**Tmod4, Tropomodulin 4 in Rattus norvegicus**

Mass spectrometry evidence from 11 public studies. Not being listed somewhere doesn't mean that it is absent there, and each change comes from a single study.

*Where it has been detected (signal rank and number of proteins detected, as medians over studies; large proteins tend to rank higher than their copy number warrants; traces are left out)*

* plantaris muscle; #130 of 1100 (1 study)
* skeletal muscle; #350 of 3400 (1 study)
* tibialis anterior muscle; #220 of 640 (1 study)
* heart; #2000 of 4500 (6 studies, 900 to 2400)
* heart left ventricle; #2000 of 3300 (2 studies, 1900 to 2100)

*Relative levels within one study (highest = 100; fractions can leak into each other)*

* skeletal muscle 100

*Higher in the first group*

* 25 Gy irradiation vs non-irradiated control, 3 days after [heart tissue of adult male Lewis rats]: 1.4× (n=3)